SPBC24C6.09c (Probable phosphoketolase), Schizosaccharomyces pombe

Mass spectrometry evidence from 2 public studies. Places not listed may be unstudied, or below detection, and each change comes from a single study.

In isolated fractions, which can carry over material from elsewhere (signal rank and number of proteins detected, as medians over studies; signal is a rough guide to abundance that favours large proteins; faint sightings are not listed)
- cultured cells, culture medium — no. 670 of 2800 (1 study)

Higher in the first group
- phosphate-free medium for 4 h vs before starvation — Schizosaccharomyces pombe whole-cell lysates — 4.7-fold
- phosphate-free medium for 8 h vs before starvation — Schizosaccharomyces pombe whole-cell lysates — 13-fold
- phosphate-free medium for 12 h vs before starvation — Schizosaccharomyces pombe whole-cell lysates — 15-fold
- phosphate-free medium for 24 h vs before starvation — Schizosaccharomyces pombe whole-cell lysates — 16-fold